Equus caballus SQSTM1 sequestosome 1

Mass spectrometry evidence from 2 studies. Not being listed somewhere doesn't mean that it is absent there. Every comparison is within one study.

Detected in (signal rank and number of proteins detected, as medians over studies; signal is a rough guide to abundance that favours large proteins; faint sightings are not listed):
- myofibroblasts	no. 230 of 3200 (1 study)
- right atrium	no. 2100 of 4800 (1 study)
- right ventricle	no. 2100 of 4600 (1 study)
- left atrium	no. 2100 of 4500 (1 study)
- left ventricle	no. 2200 of 4500 (1 study)